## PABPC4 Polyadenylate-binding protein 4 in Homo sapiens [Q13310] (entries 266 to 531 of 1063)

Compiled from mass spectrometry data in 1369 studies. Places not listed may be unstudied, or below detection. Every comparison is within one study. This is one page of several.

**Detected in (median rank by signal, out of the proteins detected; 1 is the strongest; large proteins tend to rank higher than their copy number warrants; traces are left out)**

- NT2-D1 cells: #730 of 4800 (1 study)
- hCMEC/D3 cells: #780 of 5500 (2 studies, 620 to 950)
- prostate cancer cells: #710 of 4500 (4 studies, 330 to 1900)
- pancreatic islets: #730 of 4700 (3 studies, 120 to 790)
- IMR-90 cells: #920 of 7500 (1 study)
- ovarian clear cell carcinoma cells: #830 of 6100 (1 study)
- LS174T cells: #730 of 4700 (2 studies, 700 to 760)
- stratum corneum: #630 of 3500 (1 study)
- HPNE cells: #750 of 4900 (1 study)
- bone marrow mesenchymal stem cells: #800 of 5500 (2 studies, 680 to 920)
- cholangiocytes: #930 of 7500 (1 study)
- RC-K8 cells: #950 of 7800 (1 study)
- NCI-H1650 cells: #620 of 3300 (1 study)
- HUVEC: #850 of 6300 (6 studies, 470 to 1500)
- cerebral organoids: #790 of 5400 (9 studies, middle half 640 to 1100)
- MM6 cells: #830 of 5900 (1 study)
- chorionic villi: #420 of 1500 (1 study)
- Mono-Mac-6 cells: #840 of 6000 (1 study)
- A549 cells (Homo sapiens with Severe acute respiratory syndrome coronavirus 2): #690 of 4100 (4 studies, 520 to 980)
- NCI-H1975 cells: #800 of 5500 (2 studies, 750 to 860)
- U251 cells: #800 of 5400 (3 studies, 610 to 1300)
- tumor pericytes: #820 of 5600 (1 study)
- hESC-derived organoids: #920 of 7200 (1 study)
- synovial membrane: #910 of 7000 (1 study)
- HFF-1 cells: #750 of 4700 (4 studies, 530 to 1100)
- KYSE-270 cells: #1000 of 8300 (1 study)
- EGI-1 cells: #840 of 5800 (1 study)
- HGEK-16 gingival keratinocytes: #610 of 3100 (1 study)
- trophectoderm stem cells: #610 of 3000 (1 study)
- brain endothelial cells: #1000 of 8500 (1 study)
- CA1 region of hippocampus: #810 of 5300 (1 study)
- 2102Ep cells: #630 of 3200 (1 study)
- bone marrow reticulocytes: #470 of 1700 (1 study)
- iPSC-derived neural stem cells: #440 of 1500 (1 study)
- skin-derived mast cells: #720 of 4100 (1 study)
- A549 cells (Homo sapiens with Influenza A virus): #950 of 7100 (4 studies, 710 to 2200)
- pancreatic duct-like organoids: #810 of 5200 (2 studies, 500 to 1100)
- 143B cells: #760 of 4500 (1 study)
- MDA-MB-231-LM2 cells: #850 of 5600 (1 study)
- RCC4 cells: #910 of 6300 (1 study)
- LM2 cells: #980 of 7400 (1 study)
- SKM-1 cells: #890 of 6000 (1 study)
- SIG-M5 cells: #880 of 5800 (1 study)
- anterior lens capsule: #850 of 5500 (1 study)
- stem cell-derived cardiomyocyte aggregates: #730 of 4000 (1 study)
- valve interstitial cells: #1000 of 7600 (1 study)
- SK-N-BE(2)-C cells: #800 of 4700 (1 study)
- PC-3 cells: #890 of 5800 (10 studies, middle half 720 to 1100)
- umbilical vein endothelial cells: #750 of 4100 (6 studies, 370 to 900)
- A549 cells: #920 of 6200 (29 studies, middle half 640 to 1100)
- MV4-11 cells: #940 of 6300 (6 studies, 500 to 1400)
- induced hepatocytes: #900 of 5900 (1 study)
- lung endothelial cells: #1100 of 8500 (1 study)
- pancreatic tumor: #1100 of 8200 (2 studies, 970 to 1200)
- BJ fibroblasts: #590 of 2500 (1 study)
- N/TERT keratinocytes: #810 of 4700 (1 study)
- GSC456 glioblastoma stem cells: #1000 of 7000 (1 study)
- SQ20B cells: #680 of 3200 (1 study)
- A431 cells: #940 of 6200 (4 studies, 380 to 1900)
- pericytes (Homo sapiens with Human immunodeficiency virus 1 with Severe acute respiratory syndrome coronavirus 2): #960 of 6500 (1 study)
- iPSC-derived neural stem cells (Homo sapiens with Dengue virus): #460 of 1500 (1 study)
- C3A cells: #710 of 3400 (1 study)
- PC-3 and PC-3M cells: #620 of 2600 (1 study)
- KM12 cells: #890 of 5500 (2 studies, 780 to 1000)
- iPSC-derived podocytes: #700 of 3400 (1 study)
- midbrain organoids: #800 of 4400 (2 studies, 790 to 810)
- epithelial cells: #650 of 2900 (1 study)
- kidney endothelial cells: #1100 of 8500 (1 study)
- blood outgrowth endothelial cells: #1100 of 8300 (1 study)
- MEG-01 cells: #1000 of 7300 (2 studies, 630 to 1500)
- colon organoids: #890 of 5400 (2 studies, 680 to 1100)
- gastric cancer cell lines: #1100 of 7500 (1 study)
- KBM-7 cells: #1100 of 7500 (1 study)
- NB1 cells: #1100 of 8300 (2 studies, 730 to 1500)
- SGBS preadipocytes: #620 of 2600 (1 study)
- colorectal cancer organoids: #960 of 6200 (3 studies, 430 to 1500)
- Calu-3 cells (Homo sapiens with Severe acute respiratory syndrome coronavirus 2): #1100 of 7400 (4 studies, 700 to 1400)
- myoblasts (Homo sapiens with Zika virus): #700 of 3300 (1 study)
- hepatic stellate cells: #980 of 6400 (1 study)
- H9 embryonic stem cells: #830 of 4600 (1 study)
- SW1990 cells: #1000 of 7000 (1 study)
- ChiPS4 cells: #770 of 3900 (1 study)
- OCI-AML5 cells: #950 of 5900 (1 study)
- iPSC-derived microglia: #1000 of 6500 (3 studies, 880 to 1200)
- LM3 cells: #900 of 5300 (1 study)
- keratinocytes: #800 of 4100 (6 studies, 550 to 2000)
- BeWo b30 cells: #790 of 4000 (1 study)
- KG-1a cells: #970 of 6000 (1 study)
- OCI-AML3 cells: #890 of 5100 (2 studies, 580 to 1200)
- T47D cells: #820 of 4300 (8 studies, middle half 550 to 960)
- pluripotent stem cells: #950 of 5600 (1 study)
- MCF7 and T47D cells: #1100 of 7400 (1 study)
- HGEK-16 gingival keratinocytes (Homo sapiens with Aggregatibacter aphrophilus): #730 of 3300 (1 study)
- LN-18 cells: #600 of 2300 (1 study)
- HGEK-16 gingival keratinocytes (Homo sapiens with Aggregatibacter aphrophilus with Aggregatibacter actinomycetemcomitans): #740 of 3300 (1 study)
- pericytes (Homo sapiens with Severe acute respiratory syndrome coronavirus 2): #1000 of 6500 (1 study)
- ventricular zone: #650 of 2600 (1 study)
- T2 cells: #880 of 4700 (1 study)
- SU.86.86 cells: #1200 of 7900 (1 study)
- HCCLM3 cells: #1000 of 5800 (1 study)
- OCI-Ly1 cells: #1200 of 7900 (1 study)
- naive pluripotent stem cells: #860 of 4300 (1 study)
- LNCaP cells: #930 of 5000 (8 studies, middle half 600 to 1100)
- skin fibroblasts: #850 of 4100 (9 studies, middle half 720 to 1200)
- SW480 and SW620 cells: #800 of 3700 (1 study)
- tumor: #1000 of 6200 (1 study)
- UM-UC-3 cells: #860 of 4100 (2 studies, 850 to 860)
- 22Rv1 cells: #950 of 5100 (9 studies, middle half 820 to 1200)
- SK-MEL-147 cells: #1200 of 8000 (1 study)
- SNU-423 cells: #1100 of 6600 (1 study)
- liver endothelial cells: #1200 of 8400 (1 study)
- aortic endothelial cells: #1100 of 6100 (2 studies, 1000 to 1100)
- glioma stem cells: #1100 of 7000 (3 studies, 550 to 1500)
- SK-OV-3 cells: #840 of 3900 (5 studies, 510 to 960)
- coronary artery endothelial cells: #930 of 4700 (3 studies, 520 to 1000)
- brain microvascular endothelial cells: #940 of 4900 (5 studies, 700 to 1300)
- NCI-H2030 cells: #1100 of 6500 (2 studies, 910 to 1300)
- cultured adipocytes: #1100 of 6000 (1 study)
- EOL-1 cells: #1000 of 5900 (1 study)
- ovarian tumor: #1200 of 7300 (3 studies, 860 to 1700)
- Capan-2 cells: #830 of 3700 (2 studies, 740 to 910)
- cardiac organoids: #990 of 5200 (2 studies, 870 to 1100)
- iPSC-derived dopaminergic neurons: #1300 of 8800 (1 study)
- blastocyst: #1000 of 5800 (1 study)
- bronchial epithelial cells (Homo sapiens with Severe acute respiratory syndrome coronavirus 2): #1000 of 5400 (1 study)
- mesenchymal stem cells: #960 of 4800 (4 studies, 670 to 1100)
- medulloblastoma: #1200 of 7700 (2 studies, 910 to 1500)
- NCI-H838 cells: #770 of 3100 (1 study)
- HK-2 cells: #940 of 4600 (2 studies, 710 to 1200)
- D283 Med cells: #1400 of 9600 (1 study)
- KG-1 cells: #1100 of 6000 (1 study)
- dermal fibroblasts: #1000 of 5700 (9 studies, middle half 780 to 1300)
- IMR-32 cells: #790 of 3200 (1 study)
- ovarian carcinoma: #930 of 4400 (1 study)
- osteoblasts: #1200 of 7100 (1 study)
- iPSC-derived astrocytes: #1200 of 6800 (4 studies, 990 to 1200)
- UPMD2 cells: #790 of 3200 (1 study)
- HPAC cells: #920 of 4300 (2 studies, 700 to 1100)
- breast tumor: #960 of 4600 (5 studies, 350 to 2000)
- cardiac endothelial cells: #1300 of 8400 (1 study)
- C-28/I2 cells: #880 of 3800 (1 study)
- N/TERT-1 keratinocytes: #1200 of 6900 (1 study)
- bronchial epithelial cells (Homo sapiens with Severe acute respiratory syndrome-related coronavirus): #1000 of 5400 (1 study)
- RPE1 cells: #790 of 3000 (5 studies, 530 to 1200)
- LNCaP-abl cells: #620 of 1900 (1 study)
- iPSC-derived cardiomyocytes: #970 of 4600 (8 studies, middle half 680 to 1100)
- EBC-1 cells: #1200 of 7100 (1 study)
- A549-hACE2 cells (Homo sapiens with Severe acute respiratory syndrome coronavirus 2): #1200 of 6700 (1 study)
- Caco-2 cells (Homo sapiens with Severe acute respiratory syndrome coronavirus 2): #1000 of 5100 (4 studies, 730 to 1200)
- MOLT-4 cells: #1100 of 5600 (2 studies, 890 to 1300)
- bladder cancer cell lines: #1000 of 4900 (1 study)
- SaOS-2 cells: #1200 of 7000 (1 study)
- podocytes: #740 of 2700 (2 studies, 560 to 930)
- HFFF2 cells: #1200 of 6700 (1 study)
- A549 cells (Homo sapiens with Influenza B virus): #1100 of 5300 (1 study)
- heart left ventricle: #810 of 3100 (5 studies, 740 to 1500)
- cortical plate: #740 of 2600 (1 study)
- BEAS-2B cells: #740 of 2500 (3 studies, 630 to 1600)
- Calu-3 cells: #1300 of 7400 (2 studies, 1200 to 1300)
- Huh7 xenograft tumor (Homo sapiens with Mus musculus): #980 of 4400 (1 study)
- Panc 10.05 cells: #1100 of 5500 (1 study)
- embryo: #510 of 1200 (1 study)
- A549-hACE2 cells: #1200 of 6700 (1 study)
- OV231 cells: #1300 of 7200 (1 study)
- SW48 cells: #870 of 3400 (1 study)
- CD4+ T cells: #1300 of 7700 (3 studies, 140 to 1700)
- left ventricle: #1100 of 5000 (5 studies, 640 to 1400)
- A1847 cells: #990 of 4400 (1 study)
- colon cancer cells: #1200 of 6100 (1 study)
- glioblastoma cells: #1200 of 6400 (5 studies, 730 to 2200)
- iPSC-derived endothelial cells: #1200 of 6700 (1 study)
- myoblasts: #780 of 2700 (2 studies, 740 to 820)
- OCI cells: #810 of 2900 (1 study)
- BT-20 cells: #1200 of 6000 (2 studies, 1100 to 1300)
- QBI-293 cells: #1300 of 7000 (1 study)
- OVCAR-8 cells: #970 of 4100 (2 studies, 550 to 1400)
- metastatic pancreatic ductal adenocarcinoma tumor: #1300 of 7000 (1 study)
- HSMM-C3 cells: #970 of 4100 (1 study)
- ME-1 cells: #1100 of 5800 (1 study)
- SUIT-2 cells: #760 of 2500 (1 study)
- endothelial cells: #1000 of 4300 (1 study)
- LS1034 cells: #1400 of 7900 (1 study)
- prostate: #1000 of 4700 (2 studies, 800 to 1300)
- occipital cortex: #940 of 3800 (1 study)
- PLB-985 cells: #1200 of 5900 (1 study)
- HFE145 cells: #750 of 2400 (1 study)
- stem cell-derived islets: #1100 of 4700 (1 study)
- neural stem cell spheroids: #800 of 2600 (1 study)
- tumor-associated macrophages: #1100 of 4700 (2 studies, 840 to 1300)
- neurons: #1200 of 5800 (1 study)
- OE19 cells: #890 of 3200 (1 study)
- Ewing sarcoma xenograft tumors (Homo sapiens with Mus musculus): #1200 of 5600 (1 study)
- SNU-387 cells: #1200 of 6300 (2 studies, 900 to 1600)
- primary hepatocytes: #1100 of 5400 (2 studies, 1100 to 1200)
- HFF-1 cells (Homo sapiens with Monkeypox virus): #860 of 3000 (1 study)
- MUTZ-3 cells: #1000 of 4200 (1 study)
- skeletal muscle: #720 of 2100 (17 studies, middle half 660 to 910)
- HGEK-16 gingival keratinocytes (Homo sapiens with Aggregatibacter actinomycetemcomitans): #900 of 3300 (1 study)
- NBL-S cells: #980 of 3900 (1 study)
- H1975 cells: #860 of 3000 (1 study)
- astrocytes: #1000 of 4000 (3 studies, 860 to 1200)
- iPSC-derived midbrain dopaminergic neurons: #1300 of 6800 (2 studies, 1100 to 1500)
- cardiac fibroblasts: #900 of 3200 (2 studies, 640 to 1200)
- 3D bone model: #920 of 3300 (1 study)
- PEO1 cells: #1300 of 6300 (1 study)
- medulla oblongata: #870 of 2900 (1 study)
- A431/CCKBR cells: #950 of 3500 (1 study)
- temporal lobe: #990 of 3800 (1 study)
- H226 cells: #900 of 3100 (1 study)
- liver spheroids: #980 of 3700 (2 studies, 850 to 1100)
- brainstem organoids: #890 of 3000 (1 study)
- 451Lu cells: #1000 of 4000 (1 study)
- HCC38 cells: #500 of 960 (1 study)
- KGN cells: #1000 of 4100 (3 studies, 760 to 1400)
- NB4 cells: #1100 of 4900 (2 studies, 940 to 1300)
- foreskin fibroblasts: #890 of 3000 (3 studies, 870 to 1200)
- iPSC-derived retinal pigment epithelium: #1400 of 7600 (1 study)
- A673 cells: #1300 of 5900 (2 studies, 1100 to 1400)
- C1R cells: #770 of 2200 (1 study)
- granulosa cells: #1000 of 4000 (4 studies, 720 to 2100)
- neuroepithelial stem cells: #930 of 3200 (1 study)
- iPSC-derived skeletal muscle cells: #560 of 1200 (1 study)
- VM-Cub-1 cells: #810 of 2400 (1 study)
- breast: #1300 of 5900 (3 studies, 1000 to 2100)
- dentate gyrus: #1200 of 4900 (1 study)
- A549-ACE2 cells (Homo sapiens with Severe acute respiratory syndrome-related coronavirus): #1300 of 5700 (1 study)
- meibomian gland carcinoma cells: #1000 of 3800 (1 study)
- adrenal gland: #1300 of 6300 (3 studies, 740 to 2300)
- CD34+ hematopoietic stem/progenitor cells: #1400 of 7000 (1 study)
- iPSC-derived macrophages: #1100 of 4500 (4 studies, 850 to 4500)
- epidermis of skin equivalent: #1000 of 3700 (1 study)
- organotypic epidermis: #1400 of 6700 (1 study)
- melanoma: #1400 of 7300 (3 studies, 580 to 1700)
- exocrine pancreas parenchyma: #830 of 2500 (1 study)
- HepAD38 cells: #1100 of 4400 (1 study)
- Caki-1 cells: #700 of 1700 (2 studies, 540 to 860)
- GAMG cells: #1400 of 7000 (2 studies, 820 to 2000)
- cardiac microtissue: #970 of 3300 (1 study)
- HCA2 fibroblasts: #760 of 2000 (1 study)
- HFE cells: #700 of 1700 (1 study)
- CFPAC-1 cells: #820 of 2300 (1 study)
- skeletal muscle fibers: #790 of 2200 (7 studies, 620 to 1000)
- MCF-7 cells: #1200 of 4600 (31 studies, middle half 770 to 1400)
- SiHa cells (Homo sapiens with Human papillomavirus type 16): #1100 of 3900 (1 study)
- bronchial epithelial cells: #1000 of 3700 (3 studies, 970 to 1100)
- AML cells: #1300 of 5800 (4 studies, 380 to 2800)
- cortical organoids: #1200 of 4900 (4 studies, 700 to 1600)
- double-positive cells: #1300 of 5800 (1 study)
- Huh-7 Lunet cells: #900 of 2700 (1 study)
- liver metastasis: #1400 of 7000 (1 study)
- astrocytes (Homo sapiens with Severe acute respiratory syndrome coronavirus 2): #1300 of 5600 (1 study)
- proximal tubular epithelial cells: #1400 of 6400 (1 study)
- PL45 cells: #860 of 2500 (1 study)
- placental villi (Homo sapiens with Zika virus): #990 of 3200 (1 study)
- iPS cells: #1000 of 3400 (5 studies, 310 to 1300)
- astrocytes (Homo sapiens with Human immunodeficiency virus 1 with Severe acute respiratory syndrome coronavirus 2): #1300 of 5600 (1 study)
- pancreatic stroma: #780 of 2000 (1 study)
- 92-1 cells: #950 of 2900 (1 study)
- triple-negative breast cancer cells: #840 of 2300 (1 study)
- MKL-1 cells (Homo sapiens with Merkel cell polyomavirus): #1100 of 3900 (1 study)
- HLE-B3 cells: #1200 of 4600 (1 study)
- germinal vesicle oocytes: #1400 of 6000 (1 study)
- MKN cells: #830 of 2200 (1 study)
- HCC1937 cells: #1100 of 4100 (1 study)
- Ishikawa cells: #1300 of 5400 (2 studies, 1000 to 1500)
- OE33 cells: #1200 of 4600 (2 studies, 900 to 1500)